# Protein abundance in wild-type Saccharomyces cerevisiae cells [1-494 of 2968]

Whole-cell lysates of wild-type baker's yeast were analysed by label-free shotgun proteomics. These cells served as the reference strain in a knockout screen of RNA-binding proteins involved in the mRNA life cycle.

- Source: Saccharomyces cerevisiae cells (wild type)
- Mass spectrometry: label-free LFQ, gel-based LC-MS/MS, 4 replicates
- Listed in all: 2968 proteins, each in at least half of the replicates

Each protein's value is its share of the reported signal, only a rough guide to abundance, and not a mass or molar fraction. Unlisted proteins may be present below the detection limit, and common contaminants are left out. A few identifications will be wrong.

| gene | share (%) |
| --- | --- |
| ENO2 | 2.5 |
| PDC1 | 2.3 |
| TDH3 | 1.7 |
| CDC19 | 1.7 |
| PGK1 | 1.6 |
| ADH1 | 1.4 |
| FBA1 | 1.4 |
| GPM1 | 1.3 |
| TEF1 | 1.3 |
| HSC82 | 1.2 |
| EFT1 | 1.1 |
| SSA2 | 0.92 |
| SSB1 | 0.91 |
| RPL7A | 0.88 |
| YEF3 | 0.84 |
| RPL3 | 0.82 |
| RPL8B | 0.8 |
| PGI1 | 0.75 |
| YHR203C | 0.69 |
| FAS1 | 0.65 |
| URA2 | 0.64 |
| FAS2 | 0.63 |
| YFR031C-A | 0.62 |
| ALD6 | 0.62 |
| SSE1 | 0.61 |
| RPL9B | 0.54 |
| YML026C | 0.53 |
| RPS1A | 0.53 |
| RPL4A | 0.51 |
| MET6 | 0.5 |
| VMA1 | 0.5 |
| SHM2 | 0.48 |
| RPL28 | 0.47 |
| RPS17A/RPS17B | 0.47 |
| RPL21A | 0.46 |
| YBR084C-A | 0.46 |
| RPL13B | 0.45 |
| RPS9B | 0.45 |
| ILV5 | 0.44 |
| TPI1 | 0.43 |
| YGL135W | 0.43 |
| RPP0 | 0.42 |
| YIL069C | 0.42 |
| PFK1 | 0.4 |
| GPP1 | 0.4 |
| SAH1 | 0.4 |
| RPS19A | 0.4 |
| RPL26B | 0.39 |
| ENO1 | 0.39 |
| RPL10 | 0.39 |
| YBR181C | 0.38 |
| RPL17B | 0.37 |
| RPL27A/RPL27B | 0.36 |
| RPS7B | 0.36 |
| ASC1 | 0.35 |
| YDR025W | 0.35 |
| TKL1 | 0.35 |
| RPS12 | 0.34 |
| ALA1 | 0.34 |
| ADE17 | 0.34 |
| RPL32 | 0.33 |
| PSA1 | 0.33 |
| RPS7A | 0.33 |
| RPL24B | 0.33 |
| SSC1 | 0.33 |
| YDR418W | 0.32 |
| HXK2 | 0.32 |
| RPL16B | 0.31 |
| ACC1 | 0.31 |
| ADE6 | 0.31 |
| PAB1 | 0.3 |
| HSP60 | 0.3 |
| YDL191W | 0.29 |
| YMR143W | 0.29 |
| ACO1 | 0.29 |
| CDC60 | 0.28 |
| SCP160 | 0.28 |
| GUS1 | 0.28 |
| SSZ1 | 0.28 |
| RPS2 | 0.28 |
| CYS4 | 0.28 |
| ILS1 | 0.27 |
| YPR132W | 0.27 |
| RPS20 | 0.27 |
| PFK2 | 0.27 |
| RPL25 | 0.27 |
| RPL15A | 0.26 |
| TEF4 | 0.26 |
| RPS3 | 0.26 |
| STI1 | 0.26 |
| AHP1 | 0.26 |
| RPL6B | 0.26 |
| RPS25A | 0.25 |
| ASN1 | 0.25 |
| TY1B-JR2 | 0.25 |
| RPL33B | 0.25 |
| RPL36B | 0.25 |
| GND1 | 0.25 |
| VAS1 | 0.25 |
| YBL072C | 0.25 |
| RPL11A/RPL11B | 0.24 |
| ADE3 | 0.24 |
| IPP1 | 0.24 |
| GDH1 | 0.24 |
| SAM1 | 0.24 |
| CPR1 | 0.23 |
| THR4 | 0.23 |
| PMA1 | 0.23 |
| RPS22B/RPS22A | 0.23 |
| RPL31A | 0.23 |
| URA1 | 0.22 |
| KRS1 | 0.22 |
| RPL38 | 0.22 |
| EFB1 | 0.22 |
| ADE13 | 0.21 |
| OLA1 | 0.21 |
| RPS13 | 0.2 |
| UBA1 | 0.2 |
| ACT1 | 0.2 |
| TIF1 | 0.2 |
| RPS14A/RPS14B | 0.2 |
| KAR2 | 0.2 |
| DPS1 | 0.19 |
| YOL120C | 0.19 |
| SUB2 | 0.19 |
| HYP2 | 0.19 |
| CDC48 | 0.19 |
| HOM6 | 0.19 |
| RPL34B | 0.19 |
| RPS5 | 0.19 |
| VMA2 | 0.19 |
| RPL14B | 0.19 |
| HSP104 | 0.19 |
| GRS1 | 0.18 |
| RPS27A/RPS27B | 0.18 |
| TRP5 | 0.18 |
| KAP123 | 0.18 |
| YHR020W | 0.18 |
| ZUO1 | 0.18 |
| OYE2 | 0.18 |
| RPS31 | 0.18 |
| LEU1 | 0.18 |
| ARO8 | 0.18 |
| HXK1 | 0.17 |
| ATP1 | 0.17 |
| CYS3 | 0.17 |
| ADK1 | 0.17 |
| GSP2 | 0.17 |
| RPL5 | 0.16 |
| RPL22A | 0.16 |
| GUA1 | 0.16 |
| YBL087C | 0.16 |
| RPL20B/RPL20A | 0.16 |
| MES1 | 0.16 |
| CHC1 | 0.15 |
| YHB1 | 0.15 |
| ERG13 | 0.15 |
| MMF1 | 0.15 |
| THS1 | 0.15 |
| YDR341C | 0.14 |
| YNL162W | 0.14 |
| RPS0A | 0.14 |
| HIS4 | 0.14 |
| ERG10 | 0.14 |
| ILV3 | 0.14 |
| TSA1 | 0.14 |
| ERG20 | 0.14 |
| STM1 | 0.14 |
| TAL1 | 0.14 |
| FRS2 | 0.14 |
| GLN4 | 0.14 |
| GCN1 | 0.14 |
| ARO1 | 0.14 |
| DED81 | 0.14 |
| RPG1 | 0.14 |
| RPS15 | 0.14 |
| ARO4 | 0.14 |
| RPS1B | 0.13 |
| SOD1 | 0.13 |
| ADE1 | 0.13 |
| RPS28A/RPS28B | 0.13 |
| BAT1 | 0.13 |
| ADE57 | 0.13 |
| SES1 | 0.13 |
| ASN2 | 0.13 |
| TRR1 | 0.12 |
| GLT1 | 0.12 |
| ARC1 | 0.12 |
| FRS1 | 0.12 |
| RPL16A | 0.12 |
| ADE12 | 0.12 |
| PDI1 | 0.12 |
| ABF2 | 0.12 |
| PYC2 | 0.12 |
| AAT2 | 0.12 |
| CLU1 | 0.11 |
| TYS1 | 0.11 |
| BMH1 | 0.11 |
| UGP1 | 0.11 |
| DUG1 | 0.11 |
| SSA1 | 0.11 |
| WTM1 | 0.11 |
| LAT1 | 0.11 |
| HTB1/HTB2 | 0.11 |
| VTC4 | 0.11 |
| BFR1 | 0.11 |
| POR1 | 0.11 |
| ADO1 | 0.11 |
| ARB1 | 0.1 |
| COF1 | 0.1 |
| MBF1 | 0.1 |
| VPS1 | 0.1 |
| RNR4 | 0.1 |
| APE2 | 0.1 |
| TMA19 | 0.1 |
| PMI40 | 0.1 |
| HOM2 | 0.1 |
| ATP2 | 0.1 |
| VMA4 | 0.097 |
| TDH1 | 0.096 |
| RPL30 | 0.096 |
| IMD3 | 0.096 |
| URA7 | 0.095 |
| CCT3 | 0.095 |
| SHM1 | 0.093 |
| CPR6 | 0.092 |
| LPD1 | 0.092 |
| ADH3 | 0.09 |
| SGT2 | 0.09 |
| SPE3 | 0.09 |
| PHO88 | 0.089 |
| TDH2 | 0.089 |
| RPS29A | 0.089 |
| ALD5 | 0.089 |
| SER1 | 0.088 |
| NCL1 | 0.088 |
| RPS21A/RPS21B | 0.087 |
| GPD1 | 0.087 |
| RPP2A | 0.087 |
| YPR043W | 0.087 |
| ACS2 | 0.086 |
| PYP1 | 0.086 |
| PRO3 | 0.085 |
| YOR182C | 0.084 |
| COP1 | 0.083 |
| VMA13 | 0.083 |
| RPO21 | 0.083 |
| HHF1 | 0.082 |
| SEC14 | 0.082 |
| YMR226C | 0.081 |
| NEW1 | 0.081 |
| DED1 | 0.081 |
| SAC6 | 0.08 |
| CAR2 | 0.08 |
| ERG6 | 0.079 |
| PDA1 | 0.079 |
| RPN2 | 0.079 |
| NOP56 | 0.079 |
| NOP1 | 0.079 |
| RPA190 | 0.078 |
| RTN1 | 0.078 |
| FAA1 | 0.078 |
| YDJ1 | 0.078 |
| CCT4 | 0.078 |
| HIS1 | 0.078 |
| ABP1 | 0.077 |
| URA4 | 0.077 |
| APE3 | 0.077 |
| RPL8A | 0.075 |
| ARO2 | 0.075 |
| RNR2 | 0.075 |
| VTC3 | 0.075 |
| GCD11 | 0.074 |
| YNL247W | 0.074 |
| RPS26B | 0.074 |
| CCT8 | 0.074 |
| SEC53 | 0.071 |
| DYS1 | 0.071 |
| XRN1 | 0.071 |
| TRX2 | 0.071 |
| ILV2 | 0.07 |
| SEC31 | 0.07 |
| PRT1 | 0.07 |
| PEP4 | 0.07 |
| PEX25 | 0.069 |
| TIF5 | 0.069 |
| DLD3 | 0.069 |
| RRP5 | 0.068 |
| ALD4 | 0.068 |
| LSP1 | 0.068 |
| RNR1 | 0.068 |
| PET9 | 0.068 |
| RPS29B | 0.067 |
| RPL6A | 0.067 |
| MIS1 | 0.067 |
| SUI2 | 0.067 |
| HTA1/HTA2 | 0.067 |
| HTS1 | 0.067 |
| RPN1 | 0.066 |
| VTC1 | 0.064 |
| DAK1 | 0.064 |
| ADE2 | 0.064 |
| RLI1 | 0.063 |
| YDL124W | 0.063 |
| YMR099C | 0.062 |
| IDP1 | 0.062 |
| CDC33 | 0.062 |
| APA1 | 0.062 |
| HSP82 | 0.061 |
| GUK1 | 0.061 |
| YRB1 | 0.06 |
| CRM1 | 0.06 |
| NOG1 | 0.06 |
| RPS19B | 0.06 |
| CCT5 | 0.06 |
| CIT1 | 0.059 |
| NIP1 | 0.059 |
| RPS0B | 0.059 |
| FPR1 | 0.059 |
| YRA1 | 0.058 |
| CPA2 | 0.058 |
| EGD1 | 0.058 |
| NPT1 | 0.058 |
| RPA135 | 0.057 |
| WRS1 | 0.057 |
| SIS1 | 0.057 |
| URA5 | 0.057 |
| GRE3 | 0.057 |
| TOM70 | 0.056 |
| GLY1 | 0.055 |
| IDH2 | 0.055 |
| GLK1 | 0.055 |
| DBP2 | 0.055 |
| QRI1 | 0.055 |
| RPS10B/RPS10A | 0.054 |
| CCT6 | 0.053 |
| KGD1 | 0.053 |
| FUN12 | 0.052 |
| ZWF1 | 0.052 |
| TIF4631 | 0.052 |
| SRV2 | 0.052 |
| TPS2 | 0.051 |
| LEU4 | 0.051 |
| PIL1 | 0.05 |
| RPT2 | 0.05 |
| TIF34 | 0.049 |
| ADH6 | 0.049 |
| GVP36 | 0.049 |
| PGM2 | 0.049 |
| MDN1 | 0.049 |
| HIS7 | 0.049 |
| TCP1 | 0.049 |
| CAM1 | 0.048 |
| EGD2 | 0.048 |
| LYS20 | 0.048 |
| GLN1 | 0.048 |
| PAA1 | 0.048 |
| MAP1 | 0.048 |
| SEC27 | 0.048 |
| ERG9 | 0.048 |
| YOP1 | 0.048 |
| VTC2 | 0.047 |
| TIF3 | 0.047 |
| KES1 | 0.047 |
| GFA1 | 0.047 |
| TSC13 | 0.047 |
| SPF1 | 0.047 |
| LYS2 | 0.047 |
| YLR179C | 0.047 |
| FUR1 | 0.047 |
| QCR2 | 0.047 |
| MDH1 | 0.046 |
| GDI1 | 0.046 |
| RNA1 | 0.046 |
| FRD1 | 0.046 |
| ADE4 | 0.045 |
| RPL37A | 0.045 |
| CCT7 | 0.045 |
| RPB2 | 0.044 |
| FUM1 | 0.044 |
| GPP2 | 0.043 |
| SUP45 | 0.043 |
| ARO3 | 0.043 |
| PRS3 | 0.043 |
| PRO2 | 0.043 |
| DPM1 | 0.043 |
| TRP2 | 0.043 |
| NAT1 | 0.043 |
| MVD1 | 0.042 |
| FAA4 | 0.042 |
| RPN5 | 0.042 |
| GCN20 | 0.041 |
| NSP1 | 0.041 |
| SEC24 | 0.041 |
| MIR1 | 0.04 |
| HSP26 | 0.04 |
| FKS1 | 0.04 |
| MRH1 | 0.04 |
| PDB1 | 0.04 |
| RPC40 | 0.04 |
| LYS9 | 0.04 |
| RPT4 | 0.04 |
| SFA1 | 0.04 |
| HRI1 | 0.04 |
| LAP3 | 0.04 |
| LIA1 | 0.04 |
| SOD2 | 0.04 |
| IDH1 | 0.04 |
| GLR1 | 0.039 |
| GCV1 | 0.039 |
| RPT5 | 0.039 |
| CCT2 | 0.039 |
| GCV2 | 0.039 |
| VMA5 | 0.039 |
| SUP35 | 0.039 |
| ADE16 | 0.039 |
| RPN6 | 0.038 |
| RIB4 | 0.038 |
| NOP58 | 0.038 |
| ERG11 | 0.038 |
| UBC4 | 0.038 |
| TUB1 | 0.038 |
| SEC26 | 0.037 |
| MCR1 | 0.037 |
| YNR021W | 0.037 |
| GET3 | 0.037 |
| CAR1 | 0.037 |
| MAE1 | 0.036 |
| IMD4 | 0.036 |
| RPT6 | 0.036 |
| TRX1 | 0.036 |
| CDS1 | 0.036 |
| SBP1 | 0.036 |
| CBF5 | 0.036 |
| YOL098C | 0.036 |
| CPR3 | 0.035 |
| SPT16 | 0.035 |
| TUB2 | 0.034 |
| APE1 | 0.034 |
| RPP1A | 0.034 |
| SEC18 | 0.034 |
| VMA8 | 0.034 |
| POL30 | 0.034 |
| CRN1 | 0.034 |
| RPP2B | 0.034 |
| YPT1 | 0.034 |
| GDA1 | 0.034 |
| FSH1 | 0.034 |
| ARA1 | 0.034 |
| SEC23 | 0.033 |
| NOP7 | 0.033 |
| GAS1 | 0.033 |
| TCB3 | 0.033 |
| SER33 | 0.033 |
| RPN7 | 0.033 |
| PNC1 | 0.033 |
| NUP2 | 0.033 |
| APT1 | 0.032 |
| APE4 | 0.032 |
| YGR054W | 0.032 |
| HYR1 | 0.032 |
| BEM2 | 0.032 |
| GPX2 | 0.032 |
| YMR315W | 0.032 |
| ERB1 | 0.032 |
| DHH1 | 0.032 |
| SFM1 | 0.032 |
| ARX1 | 0.032 |
| TSL1 | 0.032 |
| SNU13 | 0.032 |
| YPR1 | 0.031 |
| SPT6 | 0.031 |
| PRD1 | 0.031 |
| HNT1 | 0.03 |
| PRE5 | 0.03 |
| RLP7 | 0.03 |
| SAR1 | 0.03 |
| BAT2 | 0.03 |
| TRP3 | 0.03 |
| IDI1 | 0.03 |
| HSP10 | 0.03 |
| CDC37 | 0.03 |
| LEU9 | 0.03 |
| ARP2 | 0.029 |
| SEC21 | 0.029 |
| BMH2 | 0.029 |
| SAM4 | 0.029 |
| PGM1 | 0.029 |
| SAM2 | 0.029 |
| MTD1 | 0.029 |
| ARP3 | 0.029 |
| ARC35 | 0.029 |
| PDR5 | 0.029 |
| PDX3 | 0.029 |

Glycolytic and fermentative enzymes such as ENO2, PDC1, TDH3, CDC19, PGK1 and ADH1 lead the list, as expected for yeast growing on glucose. Translation elongation factors, chaperones of the HSP70 and HSP90 families, and many ribosomal proteins follow closely.